non-specific serine/threonine protein kinase (NCU09202), Neurospora crassa

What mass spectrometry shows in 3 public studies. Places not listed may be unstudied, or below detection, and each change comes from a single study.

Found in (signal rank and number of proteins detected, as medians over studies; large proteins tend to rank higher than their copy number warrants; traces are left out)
- mycelium; no. 570 of 3600 (1 study)
- cultured cells; no. 920 of 3200 (2 studies, 800 to 1000)
- conidia; no. 1200 of 3600 (1 study)